# Mcm2 DNA replication licensing factor MCM2 in Mus musculus (entries 1 to 217 of 434)

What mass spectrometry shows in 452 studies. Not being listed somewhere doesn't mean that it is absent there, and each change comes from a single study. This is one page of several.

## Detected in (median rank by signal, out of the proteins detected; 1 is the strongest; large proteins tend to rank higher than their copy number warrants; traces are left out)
- activated CD4+ T cells: rank 80 of 4600 (2 studies, 61 to 98)
- spermatogonia: rank 100 of 5900 (2 studies, 94 to 110)
- bone marrow pro/pre-B cells: rank 88 of 4200 (1 study)
- spermatocytes: rank 120 of 7000 (1 study)
- γδT17 cells: rank 120 of 6100 (1 study)
- retinal progenitor cells: rank 130 of 4700 (1 study)
- blood progenitor cells: rank 180 of 8300 (1 study)
- B16-F10 cells: rank 170 of 7400 (1 study)
- T-cell blasts: rank 140 of 4100 (1 study)
- N9 microglia: rank 170 of 6300 (1 study)
- embryo head: rank 190 of 7400 (1 study)
- posterior presomitic mesoderm: rank 210 of 7400 (1 study)
- anterior presomitic mesoderm: rank 220 of 7500 (1 study)
- ML-1 cells: rank 230 of 7000 (1 study)
- Hoxb8-FL cells: rank 140 of 2600 (1 study)
- somites: rank 240 of 7500 (1 study)
- cytotoxic T cells: rank 220 of 6600 (5 studies, 210 to 290)
- Th2 cells: rank 240 of 7200 (2 studies, 190 to 280)
- preMegE bone marrow progenitors: rank 190 of 4200 (1 study)
- NSC-34 cells: rank 230 of 6300 (1 study)
- head: rank 220 of 5800 (1 study)
- neocortex: rank 210 of 5100 (1 study)
- Hoxb8 progenitor cells: rank 210 of 4800 (1 study)
- lymph node T cells: rank 260 of 7000 (1 study)
- gastruloids: rank 220 of 5000 (1 study)
- mIMCD-3 cells: rank 220 of 5100 (2 studies, 180 to 270)
- preCFU-E bone marrow progenitors: rank 210 of 4400 (1 study)
- activated splenocytes: rank 220 of 5000 (1 study)
- thymus: rank 280 of 7800 (3 studies, 120 to 480)
- pancreatic epithelial cells: rank 250 of 5400 (1 study)
- KPK cells: rank 220 of 3700 (1 study)
- muscle satellite cells: rank 190 of 2700 (1 study)
- AML cells: rank 270 of 5600 (1 study)
- MutuDC cells: rank 290 of 6400 (1 study)
- Th17 cells: rank 250 of 4600 (2 studies, 190 to 320)
- lineage-negative bone marrow cells: rank 240 of 4000 (1 study)
- fetal liver HSPCs: rank 240 of 3800 (1 study)
- B16 cells: rank 300 of 5600 (1 study)
- hematopoietic stem cells: rank 160 of 1500 (3 studies, 160 to 640)
- Ba/F3 cells: rank 290 of 4900 (3 studies, 220 to 390)
- lung adenocarcinoma cells: rank 320 of 5500 (1 study)
- LLC cells: rank 330 of 5500 (1 study)
- embryonic stem cells: rank 330 of 4900 (26 studies, middle half 220 to 390)
- GT1-7 cells: rank 290 of 3700 (1 study)
- bone marrow inflammatory monocytes: rank 390 of 6700 (1 study)
- CD8+ T cells: rank 400 of 6500 (15 studies, middle half 270 to 520)
- kidney medullary cells: rank 330 of 4200 (1 study)
- CLU177 cells: rank 330 of 4100 (1 study)
- MH22a cells: rank 410 of 6300 (1 study)
- hematopoietic progenitor cells: rank 420 of 6600 (1 study)
- leukemia stem cells: rank 410 of 6100 (2 studies, 320 to 500)
- T cells: rank 400 of 5100 (4 studies, 260 to 520)
- KP-1 cells: rank 340 of 3600 (1 study)
- pluripotent stem cells: rank 490 of 7000 (1 study)
- tail tendon: rank 290 of 2300 (1 study)
- pre-B cells: rank 330 of 3000 (2 studies, 180 to 490)
- fibroblasts: rank 490 of 6400 (2 studies, 270 to 710)
- E0771 cells: rank 470 of 6000 (1 study)
- neuroblastoma tumor: rank 570 of 8200 (2 studies, 540 to 590)
- spinal cord neural stem cells: rank 460 of 5400 (1 study)
- J774A.1 cells: rank 360 of 3200 (2 studies, 200 to 510)
- activated T cells: rank 300 of 2300 (1 study)
- CD4+ T cells: rank 500 of 6100 (9 studies, middle half 380 to 660)
- bone marrow: rank 440 of 4400 (4 studies, 360 to 590)
- cardiac outflow tract: rank 520 of 6200 (1 study)
- MEF cells: rank 480 of 5100 (1 study)
- MIN6 cells: rank 510 of 5600 (2 studies, 140 to 870)
- muscle stem cells: rank 570 of 6900 (1 study)
- CGR8 cells: rank 540 of 6000 (1 study)
- NIH-3T3 cells: rank 460 of 4300 (9 studies, middle half 400 to 540)
- bone marrow monocytes: rank 460 of 4100 (1 study)
- LSK hematopoietic stem and progenitor cells: rank 280 of 1500 (1 study)
- neural stem cells: rank 460 of 4000 (3 studies, 190 to 490)
- induced regulatory T cells: rank 450 of 3800 (1 study)
- embryo: rank 540 of 5400 (2 studies, 230 to 850)
- LM3 cells: rank 560 of 5800 (1 study)
- blastocyst: rank 480 of 4200 (5 studies, 410 to 640)
- cancer-associated fibroblasts: rank 570 of 5500 (1 study)
- AML12 cells: rank 500 of 4100 (3 studies, 450 to 840)
- femur: rank 620 of 6200 (1 study)
- Hoxb8-derived neutrophils: rank 490 of 3900 (1 study)
- pancreatic cancer organoids: rank 570 of 5100 (1 study)
- CT26 cells: rank 370 of 2100 (1 study)
- activated B cells: rank 720 of 7800 (2 studies, 460 to 980)
- BMA3.1A7 cells: rank 610 of 5500 (1 study)
- forearm bone: rank 660 of 6400 (1 study)
- spleen T cells: rank 480 of 3300 (1 study)
- embryonic fibroblasts: rank 610 of 5300 (24 studies, middle half 410 to 980)
- Pfa1 embryonic fibroblasts: rank 370 of 1900 (1 study)
- pelvis: rank 670 of 6100 (1 study)
- lung tumor-derived cells: rank 370 of 1800 (1 study)
- iKras PDAC cells: rank 620 of 5100 (1 study)
- natural killer cells: rank 590 of 4600 (2 studies, 550 to 620)
- bone marrow neutrophils: rank 530 of 3700 (4 studies, 180 to 920)
- Pfa1 cells: rank 560 of 4100 (1 study)
- MPC3 cells: rank 450 of 2500 (1 study)
- NCU10K cells: rank 540 of 3600 (1 study)
- calvaria: rank 610 of 4600 (1 study)
- neural progenitor cells: rank 440 of 2400 (3 studies, 95 to 540)
- cortical neurons (Mus musculus with West Nile virus): rank 640 of 4800 (1 study)
- lung tumor: rank 650 of 5000 (2 studies, 76 to 1200)
- mini-oocytes: rank 730 of 6000 (1 study)
- naive CD8+ T cells: rank 650 of 4700 (2 studies, 460 to 830)
- embryonic cerebral cortex: rank 740 of 6200 (2 studies, 580 to 910)
- C2C12 cells: rank 760 of 6100 (2 studies, 740 to 780)
- Neuro-2a cells: rank 720 of 5200 (4 studies, 530 to 1000)
- spleen B cells: rank 770 of 5900 (2 studies, 740 to 810)
- RAW264.7 cells: rank 730 of 5100 (4 studies, 540 to 1100)
- TtT/GF cells: rank 460 of 2000 (1 study)
- J774A.1 cells (Mus musculus with Mycobacterium smegmatis): rank 220 of 430 (1 study)
- blood basophils: rank 650 of 3700 (1 study)
- small cell lung cancer cells: rank 820 of 5700 (1 study)
- pancreatic cancer cells: rank 910 of 7100 (1 study)
- bone marrow stromal cells: rank 310 of 800 (1 study)
- intestinal organoids: rank 750 of 4600 (3 studies, 430 to 760)
- ileum: rank 890 of 6100 (1 study)
- hepatoma cells: rank 1100 of 8600 (1 study)
- IMG microglial cells: rank 1000 of 7700 (2 studies, 780 to 1200)
- immortalized macrophages: rank 680 of 3400 (2 studies, 180 to 1200)
- immortalized bone marrow-derived macrophages: rank 800 of 4800 (4 studies, 300 to 1200)
- spleen: rank 940 of 6300 (12 studies, middle half 360 to 1300)
- bEnd.3 cells: rank 870 of 5300 (2 studies, 620 to 1100)
- preosteoclasts: rank 900 of 5600 (1 study)
- C2C12 myoblasts: rank 500 of 1700 (1 study)
- MII oocytes: rank 870 of 5200 (3 studies, 650 to 970)
- primary myoblasts: rank 870 of 5000 (2 studies, 810 to 930)
- cortical thymic epithelial cells: rank 690 of 2900 (1 study)
- jejunum: rank 1000 of 6700 (2 studies, 840 to 1200)
- naive CD4+ T cells: rank 790 of 3800 (3 studies, 500 to 940)
- colon crypt stem cells: rank 510 of 1600 (1 study)
- BV-2 cells: rank 1000 of 6000 (5 studies, 240 to 1300)
- late 1-cell embryo: rank 950 of 5200 (2 studies, 870 to 1000)
- ovary: rank 1100 of 6900 (2 studies, 570 to 1600)
- cortical neurons: rank 990 of 5200 (6 studies, 680 to 4000)
- tenocytes: rank 1100 of 6200 (1 study)
- late 2-cell embryo: rank 1000 of 5200 (2 studies, 910 to 1100)
- colon (Mus musculus with Citrobacter rodentium): rank 950 of 4700 (1 study)
- skin fibroblasts: rank 1000 of 5400 (1 study)
- cortical astrocytes: rank 1100 of 6500 (1 study)
- distal colon: rank 1100 of 6000 (1 study)
- proximal colon: rank 1100 of 5900 (1 study)
- bone marrow-derived macrophages: rank 1100 of 5600 (10 studies, middle half 790 to 1500)
- dendritic cells: rank 340 of 560 (1 study)
- cortical cultures: rank 750 of 2700 (2 studies, 190 to 1300)
- back skin: rank 880 of 3600 (1 study)
- forepaw: rank 880 of 3500 (1 study)
- morula: rank 770 of 2400 (4 studies, 310 to 890)
- cortical GFP-negative cells: rank 1100 of 4700 (1 study)
- testis: rank 1300 of 5900 (7 studies, 540 to 2700)
- RAW264.7 cells (Mus musculus with Streptococcus suis): rank 870 of 2800 (1 study)
- macrophages: rank 1200 of 5500 (2 studies, 810 to 1700)
- large intestine: rank 1400 of 7300 (1 study)
- full-grown oocytes: rank 1000 of 3800 (2 studies, 890 to 1200)
- cardiac endothelial cells: rank 780 of 2100 (1 study)
- cortical cultures (Mus musculus with Human alphaherpesvirus 1): rank 1100 of 4100 (1 study)
- inhibitory forebrain neurons: rank 1000 of 3800 (1 study)
- splenic CD4+ T cells: rank 710 of 1700 (1 study)
- round spermatids: rank 1400 of 6100 (2 studies, 1000 to 1700)
- Y1 cells: rank 1000 of 3400 (1 study)
- B cells: rank 1400 of 6000 (3 studies, 410 to 1500)
- spinal cord macrophages: rank 1700 of 8400 (1 study)
- colon epithelial cells: rank 1400 of 5800 (4 studies, 480 to 2300)
- lung neutrophils: rank 1200 of 4000 (2 studies, 900 to 1400)
- oocytes: rank 1100 of 3600 (4 studies, 770 to 1300)
- skin: rank 1400 of 5500 (2 studies, 1300 to 1500)
- mammary tumor cells: rank 980 of 2800 (2 studies, 370 to 1600)
- hepatocellular carcinoma tumor: rank 620 of 1100 (1 study)
- Hoxb8-derived macrophages: rank 1400 of 5100 (2 studies, 1300 to 1400)
- paw skin: rank 1600 of 6900 (2 studies, 1500 to 1700)
- RIL-175 cells: rank 850 of 1900 (1 study)
- osteoclasts: rank 1100 of 3400 (1 study)
- colon absorptive progenitor cells: rank 800 of 1600 (1 study)
- 8-cell embryo: rank 860 of 1900 (4 studies, 830 to 1200)
- Hepa 1-6 cells: rank 1600 of 6100 (2 studies, 980 to 2300)
- alveolar macrophages: rank 1300 of 4000 (1 study)
- bone marrow-derived dendritic cells: rank 1200 of 3200 (1 study)
- marginal zone B cells: rank 1500 of 4900 (1 study)
- cecal submucosal edema: rank 950 of 2100 (1 study)
- 3T3-L1 adipocytes: rank 1100 of 3000 (1 study)
- splenic marginal zone B cells: rank 1500 of 4900 (1 study)
- metaphase II oocytes: rank 880 of 1600 (1 study)
- granulosa cells: rank 1300 of 3200 (1 study)
- 1-cell embryo: rank 1000 of 2000 (2 studies, 890 to 1200)
- small intestine: rank 1800 of 6000 (2 studies, 1300 to 2300)
- 4-cell embryo: rank 1100 of 2000 (3 studies, 840 to 1300)
- C2C12 myotubes: rank 1700 of 5400 (2 studies, 1700 to 1800)
- lung: rank 1900 of 6600 (11 studies, middle half 1500 to 3700)
- peritoneal mast cells: rank 1700 of 4700 (1 study)
- spinal cord stem cell cultures: rank 1700 of 4900 (1 study)
- lens: rank 1400 of 3100 (2 studies, 1100 to 1600)
- blood myeloid cells: rank 2000 of 6000 (1 study)
- oocytes and preimplantation embryos: rank 1300 of 2600 (1 study)
- dorsal root ganglion macrophages: rank 1100 of 1900 (1 study)
- intestinal crypts: rank 1600 of 3800 (2 studies, 760 to 2400)
- mast cells: rank 2100 of 6600 (1 study)
- stomach: rank 2300 of 7700 (3 studies, 1400 to 2400)
- colon: rank 1600 of 3900 (9 studies, middle half 1100 to 2000)
- liver endothelial cells: rank 1700 of 4100 (1 study)
- intestinal epithelial cells: rank 2300 of 7300 (1 study)
- 2-cell embryo: rank 1300 of 2200 (1 study)
- small intestine epithelium: rank 1800 of 4200 (2 studies, 1600 to 1900)
- skeletal muscle: rank 2400 of 7500 (2 studies, 2200 to 2600)
- EpH4 cells: rank 1200 of 1800 (1 study)
- gastric epithelial cells: rank 1900 of 4400 (1 study)
- pericytes: rank 2100 of 5000 (1 study)
- monocytic MDSCs: rank 1300 of 1900 (1 study)
- colon epithelium (Mus musculus with Citrobacter rodentium): rank 2400 of 6300 (1 study)
- visceral adipose tissue: rank 2800 of 8700 (1 study)
- intestine: rank 2700 of 7600 (3 studies, 1600 to 2800)
- brown adipose tissue: rank 2800 of 7900 (1 study)
- liver sinusoidal endothelial cells: rank 2600 of 6500 (1 study)
- pancreatic islets: rank 2900 of 8500 (2 studies, 2000 to 3900)
- Paneth cells: rank 2200 of 4600 (1 study)
- podocytes: rank 2800 of 7400 (1 study)
- peritoneal exudate cells: rank 2200 of 4700 (1 study)
- heart: rank 2200 of 4700 (4 studies, 1400 to 2900)
- Paneth cells (Mus musculus with Salmonella enterica): rank 2200 of 4600 (1 study)